== Gallus gallus MTAP S-methyl-5'-thioadenosine phosphorylase [F1NCV7] ==

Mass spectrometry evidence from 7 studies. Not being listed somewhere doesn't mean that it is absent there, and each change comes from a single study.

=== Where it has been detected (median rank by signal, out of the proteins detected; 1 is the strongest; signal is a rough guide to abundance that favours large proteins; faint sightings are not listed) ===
  chondrogenic micromass culture	rank 1500 of 5900 (1 study)
  DT40 cells	rank 1500 of 5100 (2 studies)
  bursa of Fabricius (Gallus gallus with Reticuloendotheliosis virus)	rank 2100 of 5600 (1 study)
  midbrain	rank 2600 of 5800 (1 study)
  brain	rank 3000 of 6300 (1 study)
  liver	rank 3200 of 5300 (1 study)

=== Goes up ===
  day 6 vs day 1 of chondrogenic culture [chondrogenic micromass cultures from chicken embryonic limb bud chondroprogenitor cells]: 1.6-fold (n=3)